Title: Hydrolases of the alpha/beta superfamily K06889 (ZMO1579), Zymomonas mobilis

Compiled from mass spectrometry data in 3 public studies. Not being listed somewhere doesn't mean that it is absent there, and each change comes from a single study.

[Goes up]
• cell pellets of Zymomonas mobilis ZM4 expressing Caulobacter crescentus glycosyl hydrolase GH3; cellobiose-adapted growth vs glucose growth: 1.8x (n=3)
• Zymomonas mobilis ZM4 cells grown in rich medium with glucose; aerobic vs anaerobic growth, rich medium, growth phase: 1.9x (n=3)
• Zymomonas mobilis ZM4 cells grown in rich medium with glucose; aerobic vs anaerobic growth, rich medium, stationary phase: 2.2x (n=3)
• Zymomonas mobilis ZM4 cultures grown anaerobically; 0.15 M isobutanol vs untreated minimal medium: 1.7x (n=4)